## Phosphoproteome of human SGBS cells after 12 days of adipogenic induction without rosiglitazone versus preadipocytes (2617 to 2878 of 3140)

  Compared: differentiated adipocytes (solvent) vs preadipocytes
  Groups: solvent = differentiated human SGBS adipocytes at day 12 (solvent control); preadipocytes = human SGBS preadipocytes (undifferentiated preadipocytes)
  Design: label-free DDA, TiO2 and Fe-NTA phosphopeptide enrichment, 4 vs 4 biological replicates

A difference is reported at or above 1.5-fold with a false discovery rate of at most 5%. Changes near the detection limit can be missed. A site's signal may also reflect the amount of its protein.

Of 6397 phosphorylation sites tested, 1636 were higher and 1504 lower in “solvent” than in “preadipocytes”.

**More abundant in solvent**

| Gene name | Site | Protein id | Fold change | Same direction in |
| --- | --- | --- | --- | --- |
| AHNAK | S220 | Q09666 | 2.1-fold | 4/4 |
| BLTP3B | S418 | A0JNW5 | 2.1-fold | 4/4 |
| IGFBP3 | Y186 and/or T197 | P17936 | 2.1-fold | 4/4 |
| ARHGAP12 | S240 | Q8IWW6 | 2.1-fold | 4/4 |
| ERRFI1 | S326 | Q9UJM3 | 2.1-fold | 4/4 |
| AHNAK | T4564 | Q09666 | 2.1-fold | 4/4 |
| CLASP1 | T798 | Q7Z460 | 2.1-fold | 4/4 |
| CTNND1 | S230 | O60716 | 2.1-fold | 4/4 |
| MAP1B | S1782 | P46821 | 2.1-fold | 4/4 |
| THOC2 | S1417 | Q8NI27 | 2.1-fold | 4/4 |
| ASAP1 | S843 | Q9ULH1 | 2.1-fold | 4/4 |
| GIT2 | S510 and/or S514 | Q14161 | 2.1-fold | 4/4 |
| FTO | S256 | Q9C0B1 | 2.1-fold | 4/4 |
| RANBP2 | S2251 | P49792 | 2.1-fold | 4/4 |
| TJP2 | S986 | Q9UDY2 | 2.1-fold | 4/4 |
| SMARCC2 | T308 | Q8TAQ2 | 2.1-fold | 4/4 |
| SYNPO2 | T610 | Q9UMS6 | 2.1-fold | 4/4 |
| BCAS3 | S488 | Q9H6U6 | 2.1-fold | 4/4 |
| STAG1 | S20 | Q8WVM7 | 2.1-fold | 4/4 |
| LMO7 | S280 | Q8WWI1 | 2.1-fold | 4/4 |
| MAP1B | S1965 | P46821 | 2.1-fold | 4/4 |
| TP53BP1 | S1316 | Q12888 | 2.1-fold | 4/4 |
| MTMR12 | S564 | Q9C0I1 | 2.1-fold | 4/4 |
| SORBS2 | S259 | O94875 | 2.1-fold | 4/4 |
| VPS50 | S561 | Q96JG6 | 2.1-fold | 4/4 |
| PDLIM2 | S154 | Q96JY6 | 2.1-fold | 4/4 |
| NAV1 | S806 | Q8NEY1 | 2.1-fold | 4/4 |
| ARHGAP12 | T230 | Q8IWW6 | 2.1-fold | 4/4 |
| NCKAP5L | S498 | Q9HCH0 | 2.1-fold | 4/4 |
| SEPTIN9 | T42 | Q9UHD8 | 2.1-fold | 4/4 |
| DENND1A | S523 | Q8TEH3 | 2.1-fold | 4/4 |
| ABCF1 | S228 | Q8NE71 | 2.1-fold | 4/4 |
| PRPSAP2 | S227 | O60256 | 2.1-fold | 4/4 |
| MAP1B | S1212 | P46821 | 2.1-fold | 4/4 |
| SUN2 | S54 | Q9UH99 | 2.1-fold | 4/4 |
| PPHLN1 | T200 and/or S201 | Q8NEY8 | 2.1-fold | 4/4 |
| MAP1A | S1761 | P78559 | 2.1-fold | 4/4 |
| EPB41L3 | S460 | Q9Y2J2 | 2.1-fold | 4/4 |
| DKC1 | S455 | O60832 | 2.1-fold | 4/4 |
| MAP3K4 | S1252 | Q9Y6R4 | 2.1-fold | 4/4 |
| VIM | S339 | P08670 | 2.1-fold | 4/4 |
| ARHGEF11 | S635 | O15085 | 2.1-fold | 4/4 |
| ASAP1 | S839 | Q9ULH1 | 2.1-fold | 4/4 |
| DNAJB2 | S250 | P25686 | 2.1-fold | 4/4 |
| NECTIN1 | S422 | Q15223 | 2.1-fold | 4/4 |
| EFR3A | S694 | Q14156 | 2.1-fold | 4/4 |
| TANC2 | T434 | Q9HCD6 | 2.1-fold | 4/4 |
| POLR1F | S316 | Q3B726 | 2.1-fold | 4/4 |
| LARP6 | S451 | Q9BRS8 | 2.1-fold | 4/4 |
| MXRA7 | S128 | P84157 | 2.1-fold | 4/4 |
| PRRC2A | S383 | P48634 | 2.1-fold | 4/4 |
| SASH1 | T830 | O94885 | 2-fold | 4/4 |
| GLCCI1 | S108 | Q86VQ1 | 2-fold | 4/4 |
| DKC1 | T458 | O60832 | 2-fold | 4/4 |
| WNK1 | S2032 | Q9H4A3 | 2-fold | 4/4 |
| CAVIN1 | S202 | Q6NZI2 | 2-fold | 4/4 |
| CAVIN1 | S203 | Q6NZI2 | 2-fold | 4/4 |
| ERCC5 | S526 | P28715 | 2-fold | 4/4 |
| ARHGEF11 | S1295 | O15085 | 2-fold | 4/4 |
| OGA | S364 | O60502 | 2-fold | 4/4 |
| CETN2 | S20 | P41208 | 2-fold | 4/4 |
| RALBP1 | S30 | Q15311 | 2-fold | 4/4 |
| SRGAP1 | S835 | Q7Z6B7 | 2-fold | 4/4 |
| DTX3L | S532 | Q8TDB6 | 2-fold | 4/4 |
| PUM1 | T112 | Q14671 | 2-fold | 4/4 |
| PRKAB1 | S182 | Q9Y478 | 2-fold | 4/4 |
| TOR1AIP1 | S156 | Q5JTV8 | 2-fold | 4/4 |
| ZNHIT6 | S25 | Q9NWK9 | 2-fold | 4/4 |
| LARP6 | S58 | Q9BRS8 | 2-fold | 4/4 |
| MAP1B | S1396 | P46821 | 2-fold | 4/4 |
| SPTBN1 | S2164 | Q01082 | 2-fold | 4/4 |
| EDC4 | S892 | Q6P2E9 | 2-fold | 4/4 |
| SASH1 | S442 and/or S446 | O94885 | 2-fold | 4/4 |
| POSTN | T772 | Q15063 | 2-fold | 4/4 |
| VIM | S325 | P08670 | 2-fold | 4/4 |
| CCNT2 | S480 | O60583 | 2-fold | 4/4 |
| RCN1 | S80 | Q15293 | 2-fold | 4/4 |
| DDX54 | S75 | Q8TDD1 | 2-fold | 4/4 |
| PALLD | S766 | Q8WX93 | 2-fold | 4/4 |
| DENND4C | S1301 | Q5VZ89 | 2-fold | 4/4 |
| AHNAK | T3716 | Q09666 | 2-fold | 4/4 |
| DMD | S3623 | P11532 | 2-fold | 4/4 |
| PDLIM5 | S111 | Q96HC4 | 2-fold | 4/4 |
| ZDHHC5 | S380 | Q9C0B5 | 2-fold | 4/4 |
| AHNAK | S5735 | Q09666 | 2-fold | 4/4 |
| NEXN | S162 | Q0ZGT2 | 2-fold | 4/4 |
| RANBP2 | T1156 | P49792 | 2-fold | 4/4 |
| VCPIP1 | S994 | Q96JH7 | 2-fold | 4/4 |
| KIRREL1 | T558 | Q96J84 | 2-fold | 4/4 |
| SPTBN1 | S2165 | Q01082 | 2-fold | 4/4 |
| ACTB | S368 | P60709 | 2-fold | 4/4 |
| RABGAP1L | S490 | Q5R372 | 2-fold | 4/4 |
| ACTB | S365 | P60709 | 2-fold | 4/4 |
| BASP1 | S195 and/or T196 | P80723 | 2-fold | 4/4 |
| TRIP12 | S1016 | Q14669 | 2-fold | 4/4 |
| ARHGEF17 | T1991 | Q96PE2 | 2-fold | 4/4 |
| TNS1 | T1432 | Q9HBL0 | 2-fold | 4/4 |
| CDK14 | S78 | O94921 | 2-fold | 4/4 |
| MAP4 | S99 | P27816 | 2-fold | 4/4 |
| TGOLN2 | S298 | O43493 | 2-fold | 4/4 |
| CHD4 | S428 | Q14839 | 2-fold | 4/4 |
| TNKS1BP1 | T979 | Q9C0C2 | 2-fold | 4/4 |
| PI4KA | S230 | P42356 | 1.9-fold | 4/4 |
| PEAK1 | S1035 | Q9H792 | 1.9-fold | 4/4 |
| BBX | S844 | Q8WY36 | 1.9-fold | 4/4 |
| OXSR1 | S339 | O95747 | 1.9-fold | 4/4 |
| KLC4 | S609 and/or S611 | Q9NSK0 | 1.9-fold | 4/4 |
| SASH1 | S821 | O94885 | 1.9-fold | 4/4 |
| MICALL2 | S249 | Q8IY33 | 1.9-fold | 4/4 |
| PANK2 | S169 | Q9BZ23 | 1.9-fold | 3/3 |
| ZNRF2 | S135 | Q8NHG8 | 1.9-fold | 4/4 |
| TRIM56 | T418 | Q9BRZ2 | 1.9-fold | 4/4 |
| LIMA1 | S617 | Q9UHB6 | 1.9-fold | 4/4 |
| SMARCC2 | S306 | Q8TAQ2 | 1.9-fold | 4/4 |
| SPAG9 | S730 | O60271 | 1.9-fold | 4/4 |
| TOP2B | S1400 | Q02880 | 1.9-fold | 4/4 |
| PALM2AKAP2 | S352 | Q9Y2D5 | 1.9-fold | 4/4 |
| ZCCHC24 | S93 | Q8N2G6 | 1.9-fold | 4/4 |
| SRSF4 | S446 and/or S450 | Q08170 | 1.9-fold | 4/4 |
| EHD2 | S468 | Q9NZN4 | 1.9-fold | 4/4 |
| BCLAF1 | T257 | Q9NYF8 | 1.9-fold | 4/4 |
| ARHGAP5 | S1218 | Q13017 | 1.9-fold | 4/4 |
| DNAJB2 | S247 | P25686 | 1.9-fold | 4/4 |
| MAP1A | S1283 | P78559 | 1.9-fold | 3/3 |
| TOR1AIP1 | S157 | Q5JTV8 | 1.9-fold | 4/4 |
| SYNPO2 | T626 | Q9UMS6 | 1.9-fold | 4/4 |
| ANK2 | S31 | Q01484 | 1.9-fold | 4/4 |
| IPO5 | S652 | O00410 | 1.9-fold | 4/4 |
| RALGAPA1 | T754 | Q6GYQ0 | 1.9-fold | 4/4 |
| XRN2 | S448 | Q9H0D6 | 1.9-fold | 4/4 |
| CDK13 | T1058 | Q14004 | 1.9-fold | 4/4 |

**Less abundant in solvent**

| Symbol | Site | Accession | Fold change | Same direction in |
| --- | --- | --- | --- | --- |
| JPT2 | S97 | Q9H910 | 2-fold | 4/4 |
| EIF4EBP1 | T46 | Q13541 | 2-fold | 4/4 |
| PHACTR4 | S590 | Q8IZ21 | 2-fold | 4/4 |
| SREK1IP1 | S145 and/or T146 | Q8N9Q2 | 2-fold | 4/4 |
| PPP1R12A | T873 | O14974 | 2-fold | 4/4 |
| SMARCC2 | S286 | Q8TAQ2 | 2-fold | 4/4 |
| FOXK1 | S428 | P85037 | 2-fold | 4/4 |
| NCKIPSD | T181 | Q9NZQ3 | 2-fold | 3/3 |
| SCAF11 | S338 | Q99590 | 2-fold | 4/4 |
| DENR | T69 | O43583 | 2-fold | 4/4 |
| NUAK1 | S480 | O60285 | 2-fold | 4/4 |
| ABI1 | S183 | Q8IZP0 | 2-fold | 4/4 |
| BCL9L | S25 | Q86UU0 | 2-fold | 4/4 |
| RILPL1 | T345 | Q5EBL4 | 2-fold | 4/4 |
| ANKRD17 | S2059 | O75179 | 2-fold | 4/4 |
| HNRNPK | S116 | P61978 | 2-fold | 4/4 |
| RBM8A | S56 | Q9Y5S9 | 2-fold | 4/4 |
| AAK1 | S624 | Q2M2I8 | 2-fold | 4/4 |
| DENND4C | S741 | Q5VZ89 | 1.9-fold | 4/4 |
| HSF1 | S303 | Q00613 | 1.9-fold | 4/4 |
| PPP1R12A | T859 | O14974 | 1.9-fold | 4/4 |
| PHF10 | S297 and/or S301 | Q8WUB8 | 1.9-fold | 3/3 |
| DLC1 | S842 | Q96QB1 | 1.9-fold | 4/4 |
| CDC42EP1 | S192 | Q00587 | 1.9-fold | 4/4 |
| TNKS1BP1 | S1297 and/or S1301 | Q9C0C2 | 1.9-fold | 4/4 |
| ABI1 | T178 | Q8IZP0 | 1.9-fold | 4/4 |
| SIPA1 | S55 | Q96FS4 | 1.9-fold | 4/4 |
| SF3B1 | T142 | O75533 | 1.9-fold | 4/4 |
| AAK1 | S623 | Q2M2I8 | 1.9-fold | 4/4 |
| PPP1R12A | S862 | O14974 | 1.9-fold | 4/4 |
| SRRM2 | S783 | Q9UQ35 | 1.9-fold | 4/4 |
| SRRM2 | S1463 | Q9UQ35 | 1.9-fold | 4/4 |
| ETV6 | T18 | P41212 | 1.9-fold | 4/4 |
| CDK13 | S383 | Q14004 | 1.9-fold | 4/4 |
| USP15 | S229 | Q9Y4E8 | 1.9-fold | 4/4 |
| ARHGEF17 | S142 and/or S145 | Q96PE2 | 1.9-fold | 4/4 |
| FOXP4 | S291 | Q8IVH2 | 1.9-fold | 4/4 |
| TCOF1 | T1186 | Q13428 | 1.9-fold | 4/4 |
| SRRM2 | S994 | Q9UQ35 | 1.9-fold | 4/4 |
| IRF2BP2 | S175 | Q7Z5L9 | 1.9-fold | 4/4 |
| SIPA1L1 | S1549 | O43166 | 1.9-fold | 4/4 |
| CHERP | S815 and/or S817 and/or T819 | Q8IWX8 | 1.9-fold | 3/3 |
| SPECC1L | S832 | Q69YQ0 | 1.9-fold | 4/4 |
| GOLGA4 | T39 and/or T50 | Q13439 | 1.9-fold | 4/4 |
| SRRM2 | S377 | Q9UQ35 | 1.9-fold | 4/4 |
| CAMK2D | T287 | Q13557 | 1.9-fold | 4/4 |
| UBR4 | S2719 | Q5T4S7 | 1.9-fold | 4/4 |
| HNRNPU | S271 | Q00839 | 1.9-fold | 4/4 |
| RAI14 | S327 | Q9P0K7 | 1.9-fold | 4/4 |
| REPS1 | S482 | Q96D71 | 1.9-fold | 4/4 |
| SRRM2 | S1460 | Q9UQ35 | 1.9-fold | 4/4 |
| IGF2BP1 | S181 | Q9NZI8 | 1.9-fold | 4/4 |
| BCLAF1 | Y284 | Q9NYF8 | 1.9-fold | 4/4 |
| CCNL1 | S352 | Q9UK58 | 1.9-fold | 4/4 |
| SRRM2 | T400 | Q9UQ35 | 1.9-fold | 4/4 |
| PDLIM4 | S112 | P50479 | 1.9-fold | 4/4 |
| SCAF8 | T611 | Q9UPN6 | 1.9-fold | 4/4 |
| IRF2BPL | S547 | Q9H1B7 | 1.9-fold | 4/4 |
| PUM2 | S136 | Q8TB72 | 1.9-fold | 4/4 |
| SRRM2 | T1453 and/or S1458 | Q9UQ35 | 1.9-fold | 4/4 |
| HNRNPH1 | S104 | P31943 | 1.8-fold | 4/4 |
| BAG3 | S381 | O95817 | 1.8-fold | 4/4 |
| DAB2 | S467 | P98082 | 1.8-fold | 4/4 |
| ZYX | S281 | Q15942 | 1.8-fold | 4/4 |
| SRP72 | S621 | O76094 | 1.8-fold | 4/4 |
| USP24 | S2047 | Q9UPU5 | 1.8-fold | 4/4 |
| CNOT4 | S432 | O95628 | 1.8-fold | 4/4 |
| SRRM2 | S1451 | Q9UQ35 | 1.8-fold | 4/4 |
| CTTNBP2NL | S481 | Q9P2B4 | 1.8-fold | 4/4 |
| SRRM2 | S1854 | Q9UQ35 | 1.8-fold | 4/4 |
| HNRNPA1 | S364 | P09651 | 1.8-fold | 4/4 |
| HNRNPH1 | T107 | P31943 | 1.8-fold | 4/4 |
| MAP1A | S1675 | P78559 | 1.8-fold | 4/4 |
| PPP1R12A | S871 | O14974 | 1.8-fold | 4/4 |
| BAG3 | S385 | O95817 | 1.8-fold | 4/4 |
| NAV1 | S391 | Q8NEY1 | 1.8-fold | 4/4 |
| PRRC2B | S613 | Q5JSZ5 | 1.8-fold | 4/4 |
| YBX1 | S209 | P67809 | 1.8-fold | 4/4 |
| SRRM2 | S1455 | Q9UQ35 | 1.8-fold | 4/4 |
| NDRG1 | S326 | Q92597 | 1.8-fold | 4/4 |
| PLEKHA2 | S184 | Q9HB19 | 1.8-fold | 4/4 |
| CTNND1 | S252 | O60716 | 1.8-fold | 4/4 |
| NOC2L | S672 | Q9Y3T9 | 1.8-fold | 4/4 |
| THRAP3 | S698 | Q9Y2W1 | 1.8-fold | 4/4 |
| PRCC | S157 | Q92733 | 1.8-fold | 4/4 |
| RPTOR | S722 | Q8N122 | 1.8-fold | 4/4 |
| PABIR1 | S189 | Q96E09 | 1.8-fold | 4/4 |
| CTTN | T401 | Q14247 | 1.8-fold | 4/4 |
| EEF1D | S162 | P29692 | 1.8-fold | 4/4 |
| EML4 | S146 | Q9HC35 | 1.8-fold | 4/4 |
| FOXK1 | S101 | P85037 | 1.8-fold | 4/4 |
| YBX1 | S174 | P67809 | 1.8-fold | 4/4 |
| SH3PXD2B | S528 | A1X283 | 1.8-fold | 4/4 |
| SIPA1L1 | T1551 | O43166 | 1.8-fold | 4/4 |
| SIPA1 | S53 | Q96FS4 | 1.8-fold | 4/4 |
| BICC1 | S612 | Q9H694 | 1.8-fold | 4/4 |
| PDXDC1 | S736 | Q6P996 | 1.8-fold | 4/4 |
| JCAD | S1198 | Q9P266 | 1.8-fold | 4/4 |
| NUP214 | S433 | P35658 | 1.8-fold | 4/4 |
| MATR3 | S195 | P43243 | 1.8-fold | 4/4 |
| ABI2 | S187 | Q9NYB9 | 1.8-fold | 4/4 |
| CCDC86 | S80 | Q9H6F5 | 1.8-fold | 4/4 |
| CDK13 | S315 and/or S317 and/or S325 | Q14004 | 1.8-fold | 4/4 |
| CCDC6 | S244 | Q16204 | 1.8-fold | 4/4 |
| YAP1 | T114 | P46937 | 1.8-fold | 4/4 |
| EPS8 | S659 | Q12929 | 1.7-fold | 4/4 |
| EPS8 | S661 | Q12929 | 1.7-fold | 4/4 |
| RPLP0 | S307 | P05388 | 1.7-fold | 4/4 |
| RPLP0 | S304 | P05388 | 1.7-fold | 4/4 |
| SRRM1 | S713 | Q8IYB3 | 1.7-fold | 4/4 |
| CCDC6 | S240 | Q16204 | 1.7-fold | 4/4 |
| HNRNPK | T107 | P61978 | 1.7-fold | 4/4 |
| LARP4B | S601 | Q92615 | 1.7-fold | 4/4 |
| CEP43 | S160 | O95684 | 1.7-fold | 4/4 |
| STK3 | S316 | Q13188 | 1.7-fold | 4/4 |
| TPR | S2155 | P12270 | 1.7-fold | 4/4 |
| MAP1A | S2019 | P78559 | 1.7-fold | 4/4 |
| ZMYM4 | T118 | Q5VZL5 | 1.7-fold | 4/4 |
| TAGLN | S166 | Q01995 | 1.7-fold | 4/4 |
| STK10 | S438 | O94804 | 1.7-fold | 4/4 |
| SRRM2 | S2020 and/or T2022 | Q9UQ35 | 1.7-fold | 4/4 |
| ABI2 | S183 | Q9NYB9 | 1.7-fold | 4/4 |
| SART1 | S448 | O43290 | 1.7-fold | 4/4 |
| PDLIM4 | T114 | P50479 | 1.7-fold | 4/4 |
| FOXC2 | S219 | Q99958 | 1.7-fold | 4/4 |
| SRRM2 | S2694 | Q9UQ35 | 1.7-fold | 4/4 |
| LMO7 | S1516 | Q8WWI1 | 1.7-fold | 4/4 |
| SGTA | T81 | O43765 | 1.7-fold | 4/4 |
| LIMA1 | S362 | Q9UHB6 | 1.7-fold | 4/4 |
| MICALL1 | S578 | Q8N3F8 | 1.7-fold | 4/4 |
| RAD23A | S123 | P54725 | 1.7-fold | 4/4 |